PF3D7_1362300 (Calcium load-activated calcium channel) in Plasmodium falciparum

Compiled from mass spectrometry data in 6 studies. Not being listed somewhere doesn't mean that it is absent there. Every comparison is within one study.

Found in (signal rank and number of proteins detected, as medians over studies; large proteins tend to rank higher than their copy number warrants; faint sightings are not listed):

gametocytes: #480 of 4300 (1 study)
cultured cells (Plasmodium falciparum with Homo sapiens): #700 of 2500 (1 study)
cultured cells: #960 of 3800 (2 studies, 900 to 1000)
asexual blood stage (Plasmodium falciparum with Homo sapiens): #1300 of 5900 (1 study)
stage V gametocytes: #1000 of 2300 (1 study)

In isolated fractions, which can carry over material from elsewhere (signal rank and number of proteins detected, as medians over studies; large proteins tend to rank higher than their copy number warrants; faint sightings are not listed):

gametocytes, 45-60% sucrose fraction: #390 of 1700 (1 study)
gametocytes, 35-45% sucrose fraction: #440 of 1700 (1 study)